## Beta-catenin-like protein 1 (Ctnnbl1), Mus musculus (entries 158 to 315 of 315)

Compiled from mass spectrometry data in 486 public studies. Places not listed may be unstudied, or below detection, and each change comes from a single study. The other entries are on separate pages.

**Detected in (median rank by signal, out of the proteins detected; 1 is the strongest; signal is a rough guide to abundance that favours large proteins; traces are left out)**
- blood basophils	#2000 of 3700 (1 study)
- iKras PDAC cells	#2300 of 5100 (1 study)
- calvaria	#2200 of 4600 (1 study)
- cultured microglia	#2800 of 7000 (1 study)
- colon epithelial cells	#2500 of 5800 (4 studies, 2100 to 2900)
- lineage-negative bone marrow cells	#2100 of 4000 (1 study)
- pancreatic cancer organoids	#2400 of 5100 (1 study)
- colon (Mus musculus with Citrobacter rodentium)	#2300 of 4700 (1 study)
- cortical cultures (Mus musculus with Human alphaherpesvirus 1)	#2100 of 4100 (1 study)
- blastocyst	#2200 of 4400 (3 studies, 1400 to 2900)
- bone marrow neutrophils	#2100 of 4000 (3 studies, 1000 to 2500)
- Y1 cells	#2000 of 3400 (1 study)
- tenocytes	#2700 of 6200 (1 study)
- mast cells	#2700 of 6600 (1 study)
- pancreatic islets	#2900 of 7200 (4 studies, 910 to 3600)
- ileum	#2700 of 6100 (1 study)
- kidney tubules	#2800 of 6600 (1 study)
- mesangial cells	#2000 of 3500 (1 study)
- muscle-tendon junction	#2000 of 3400 (1 study)
- cortical astrocytes	#2800 of 6500 (1 study)
- brain	#2800 of 6400 (20 studies, middle half 2500 to 3200)
- intestinal epithelial cells	#3000 of 7300 (1 study)
- granulosa cells	#2000 of 3200 (1 study)
- peritoneal macrophages	#2900 of 6800 (1 study)
- small intestine epithelium	#2300 of 4200 (2 studies, 1400 to 3200)
- paw skin	#3000 of 6900 (2 studies, 2900 to 3000)
- Hoxb8-derived neutrophils	#2200 of 3900 (1 study)
- lung neutrophils	#2300 of 4000 (2 studies, 2200 to 2400)
- spinal cord neural stem cells	#2700 of 5400 (1 study)
- back skin	#2200 of 3600 (1 study)
- reprogrammed hepatocytes	#2300 of 3800 (1 study)
- distal colon	#2900 of 6000 (1 study)
- Hepa 1-6 cells	#2900 of 6100 (2 studies, 2900 to 3000)
- hippocampal CA pyramidal cell layer	#2300 of 3800 (1 study)
- striatum	#3000 of 6500 (5 studies, 2200 to 4400)
- Pfa1 cells	#2400 of 4100 (1 study)
- 3T3-L1 adipocytes	#2100 of 3000 (1 study)
- proximal colon	#2900 of 5900 (1 study)
- thalamus	#3600 of 8800 (1 study)
- kidney	#3100 of 6600 (13 studies, middle half 2200 to 3600)
- soleus muscle	#2700 of 4800 (1 study)
- osteoclasts	#2200 of 3400 (1 study)
- liver	#3000 of 5900 (41 studies, middle half 2400 to 3200)
- heart left ventricle	#2800 of 5100 (1 study)
- NCU10K cells	#2400 of 3600 (1 study)
- heart	#2800 of 4900 (7 studies, 1900 to 4100)
- alveolar type 2 cells	#2400 of 3700 (1 study)
- cortical cultures	#2600 of 4200 (1 study)
- tendon	#2400 of 3600 (1 study)
- quadriceps muscle	#2600 of 4000 (1 study)
- calvarial osteoblasts	#2800 of 4800 (1 study)
- gonadal adipose tissue	#3300 of 6400 (1 study)
- brown adipose tissue	#3200 of 6000 (5 studies, 2500 to 4300)
- muscle	#2400 of 3500 (1 study)
- cancer-associated fibroblasts	#3100 of 5500 (1 study)
- pericytes	#3000 of 5000 (1 study)
- hippocampus	#3300 of 5900 (16 studies, middle half 2500 to 3800)
- peritoneal exudate cells	#2900 of 4700 (1 study)
- hypothalamus	#3600 of 7100 (2 studies)
- nucleus accumbens	#3100 of 5400 (1 study)
- diaphragm	#3400 of 6100 (1 study)
- lung adenocarcinoma cells	#3200 of 5500 (1 study)
- prefrontal cortex	#3300 of 5600 (4 studies, 2500 to 3800)
- cerebral cortex	#3600 of 6800 (7 studies, 1600 to 5000)
- gastric epithelial cells	#2900 of 4400 (1 study)
- midbrain	#3200 of 5100 (1 study)
- subcutaneous white adipose tissue	#3800 of 7100 (2 studies, 3500 to 4100)
- cecum	#3000 of 4200 (1 study)
- peritoneal mast cells	#3100 of 4700 (1 study)
- liver-recruited macrophages	#3100 of 4600 (1 study)
- epididymal white adipose tissue	#3800 of 6700 (2 studies, 3700 to 4000)
- visceral adipose tissue	#4400 of 8700 (1 study)
- subcutaneous adipose tissue	#4500 of 8700 (1 study)
- liver sinusoidal endothelial cells	#3900 of 6500 (1 study)
- sciatic nerve	#4100 of 7000 (3 studies, 4000 to 4500)
- gonadal white adipocytes	#4300 of 7600 (1 study)
- splenic red pulp macrophages	#4200 of 6400 (1 study)
- adipose tissue	#4500 of 6500 (1 study)

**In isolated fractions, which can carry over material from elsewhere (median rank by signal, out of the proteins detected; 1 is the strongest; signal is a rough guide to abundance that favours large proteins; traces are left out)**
- C2C12 cells, nucleus	#360 of 5800 (1 study)
- brain, nucleus	#310 of 3100 (1 study)
- pluripotent stem cells, chromatin	#430 of 5600 (1 study)
- forebrain excitatory neurons, nucleus	#290 of 2100 (1 study)
- embryonic stem cells, nucleus	#440 of 4200 (3 studies, 210 to 610)
- early differentiated embryonic stem cells, chromatin	#500 of 4200 (1 study)
- liver, nucleus	#440 of 2800 (1 study)
- embryonic stem cells, nuclear extract	#500 of 3200 (2 studies, 430 to 570)
- embryonic stem cells, chromatin	#510 of 3400 (6 studies, 390 to 890)
- brain, pericentric heterochromatin	#510 of 2800 (1 study)
- epiblast stem cells, chromatin	#620 of 4000 (1 study)
- liver, pericentric heterochromatin	#510 of 2100 (1 study)
- pachytene/diplotene/diakinesis spermatocytes, chromatin	#510 of 2000 (1 study)
- small intestinal epithelial cells, membranes	#910 of 6400 (1 study)
- small intestinal epithelial cells, cytosol	#820 of 4900 (1 study)
- C2C12 cells, cytoplasm	#1000 of 6900 (1 study)
- mesothelial cells, membranes	#990 of 6000 (1 study)
- mesothelial cells, cytosol	#900 of 4200 (1 study)
- bone marrow, cytoplasm	#1300 of 7300 (1 study)
- bone marrow, membranes	#1400 of 8500 (1 study)
- MH-S cells, extracellular vesicles	#1100 of 4300 (1 study)
- pancreas, soluble fraction	#1200 of 4000 (1 study)
- brain microvessels, microvascular fragments	#1900 of 9100 (1 study)

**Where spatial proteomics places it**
- nucleus	liver

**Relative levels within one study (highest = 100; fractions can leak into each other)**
- spleen 100, thymus 94
- microglia 100, BV-2 cells 30, cultured microglia 26
- small intestine 100, bone marrow 58, liver 56, spleen 41, down to subcutaneous white adipose tissue 15
- dorsal spinal cord 100, paw skin 78, dorsal root ganglion 77, sciatic nerve 43
- fractions of neural stem cells: nucleus 100, whole 48, cytosol 37
- fractions of 4T1 cells: motile vesicles 100, large extracellular vesicles 28, 2800 g pellet 26, small extracellular vesicles 24, down to blebbisomes 22

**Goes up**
- wild-type C. rodentium-attached cells (6 dpi) vs uninfected — EpCAM+ colonic epithelial cells sorted from distal colon of C57BL/6 mice — 1.4-fold (n=3)
- CRM12 C. rodentium-attached cells (6 dpi) vs uninfected — EpCAM+ colonic epithelial cells sorted from distal colon of C57BL/6 mice — 1.3-fold (n=3)
- ZNG1 mutant vs wild type, both with Beng50 — cultured mouse cells with mutant ZNG1 vs cultured mouse cells with wild-type ZNG1 — 1.6-fold (n=4)
- unilateral ureteral obstruction vs sham operation — kidney of adult mice — 1.8-fold (n=5)
- 4F mini-oocytes (day 21) vs in vivo fully grown oocytes — oocyte-like cells (mini-oocytes) induced in culture from mouse embryonic stem cells vs fully grown oocytes collected from ovaries of mice — 6.9-fold (n=3)
- 8F mini-oocytes (day 21) vs in vivo fully grown oocytes — oocyte-like cells (mini-oocytes) induced in culture from mouse embryonic stem cells vs fully grown oocytes collected from ovaries of mice — 4.8-fold (n=3)
- valinomycin with oleic acid vs valinomycin alone — mouse NIH-3T3 fibroblasts — 14-fold (n=3)
- 24 h 2D culture of primary hepatocytes vs whole liver — primary hepatocytes isolated from liver of adult male C57BL/6NTac mice and 2D-cultured vs liver of adult male C57BL/6NTac mice — 3.9-fold (n=8)

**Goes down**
- LPS + IL-4 stimulation vs naive — primary B cells from mouse lymph nodes, activated in culture — 1.9-fold (n=3)
- anti-CD40 + IL-4 (40 h) vs naive — B cells purified from lymph nodes of adult C57BL/6 mice — 1.7-fold (n=3)
- anti-IgM + anti-CD40 + IL-4 (40 h) vs naive — B cells purified from lymph nodes of adult C57BL/6 mice — 1.6-fold (n=3)
- anti-IgM + IL-4 (40 h) vs naive — B cells purified from lymph nodes of adult C57BL/6 mice — 1.9-fold (n=3)
- mTOR inhibitor (5 days) vs normal E4.5 — single pre-implantation mouse embryos — 2.2-fold (n=4)
- LPS (24 h) vs untreated, wild type — bone marrow-derived macrophages from mice — 1.8-fold (n=3)
- LPS (48 h) vs untreated, wild type — bone marrow-derived macrophages from mice — 2.3-fold (n=3)
- 4 weeks vs 1 week of age — brain of C57BL/6J mice — 1.7-fold (n=9)
- DSS colitis day 80 vs healthy — decellularized extracellular matrix of colon from mice — 2.4-fold (n=5)
- day 4 neutrophils vs day 0 progenitors, control cells — neutrophils differentiated from mouse Hoxb8 cells for 4 days vs mouse Hoxb8 cell-derived progenitors, before differentiation — 1.7-fold (n=3)
- 4 weeks vs 1 week of age — kidney of C57BL/6J mice — 1.7-fold (n=10)
- 4 weeks vs 1 week of age — liver of C57BL/6J mice — 1.5-fold (n=10)
- IgE and IL-4 vs untreated — cultured primary mouse mast cells — 1.6-fold (n=4)
- IgE, IL-4 and IL-33 vs untreated — cultured primary mouse mast cells — 1.6-fold (n=4)
- valinomycin vs vehicle — mouse NIH-3T3 fibroblasts — 1.8-fold (n=3)
- postnatal day 5 vs day 2 — oocytes isolated from mouse ovaries — 1.9-fold (n=6)
- postnatal day 15 vs day 10 — oocytes isolated from mouse ovaries — 1.8-fold (n=6)
- BB94 vs DMSO — conditioned medium of cultured pancreatic cancer cells derived from KPCP mouse tumors — 1.9-fold (n=3)
- beta-cell Vps41 knockout vs floxed control — pancreatic islets of female mice — 1.6-fold (n=3)
- 14-week-old vs 4-week-old females — sciatic nerve of C57BL/6J mice — 1.6-fold (n=3)

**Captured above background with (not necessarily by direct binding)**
- 10 µM sterculic acid vs vehicle, no LPS — streptavidin pull-downs of biotin-tetrazine clicked proteins from mouse DC2.4 dendritic cells — 2.1-fold (n=3)
- 10 µM sterculic acid vs vehicle, both after 100 ng/mL LPS for 24 h — streptavidin pull-downs of biotin-tetrazine clicked proteins from mouse DC2.4 dendritic cells — 2.4-fold (n=3)
- Klf2 pull-down vs control pull-down — nuclear extracts of mouse embryonic stem cells incubated with beads — 6.4-fold (n=2, technical repeats)
- TRF2 ChIP vs IgG ChIP — ChIP pull-downs of crosslinked chromatin from mouse R1E embryonic stem cells — 2.8-fold (n=4)
- anti-ARGLU1 pull-down vs IgG, both dexamethasone-treated — RIME antibody pull-downs from mouse Neuro-2a cells — 22-fold (n=2)
- wild-type Cplx4 peptide pull-down vs SNARE-binding-deficient mutant Cplx4 peptide pull-down — Cplx4 peptide affinity purifications from detergent extracts of adult mouse retina — 3.2-fold (n=6, technical repeats)

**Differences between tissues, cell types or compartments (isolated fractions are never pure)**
- MoVes vs small EVs — extracellular vesicles from mouse 4T1 breast cancer cells — 4.2-fold higher (n=3)
- MoVes vs large EVs — extracellular vesicles from mouse 4T1 breast cancer cells — 3-fold higher (n=3)
- isolated brain endothelial cells vs full brain tissue — Mus musculus — 2.5-fold higher (n=4)
- cerebellum vs frontal cortex — Mus musculus — 1.6-fold higher (n=8)
- GFP-positive interneurons vs GFP-negative cells, both sham — Mus musculus — 1.7-fold higher (n=6)
- dentate gyrus granule cells vs CA pyramidal cells — Mus musculus — 1.7-fold higher (n=2)
- lung vs liver, ZT7 — Mus musculus nuclear extract — 2.4-fold lower (n=3)
- nucleus vs whole cell input — mouse neural stem cells — 2.1-fold higher (n=4)
- nucleus vs cytosol — mouse neural stem cells — 2.6-fold higher (n=4)
- podocytes vs endothelial cells — Mus musculus — 1.6-fold lower (n=5)
- outer nuclear layer vs photoreceptor segments, in control mice — Mus musculus — 7.9-fold higher (n=6)
- TIS vs parental cell lysate — Mus musculus T-cell blasts — 23-fold lower (n=3)
- exosomes vs parental cell lysate — Mus musculus T-cell blasts — 11-fold lower (n=3)
- TIS vs parental cell lysate — Mus musculus T-cell blasts — 8.3-fold lower (n=3)
- exosomes vs parental cell lysate — Mus musculus T-cell blasts — 4.4-fold lower (n=3)

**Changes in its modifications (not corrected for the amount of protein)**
- S545 phosphorylation (Q9CWL8): quizartinib (24 h) vs untreated — mouse Ba/F3 cells expressing FLT3-ITD with the insertion in the juxtamembrane domain — 1.9-fold higher (n=4)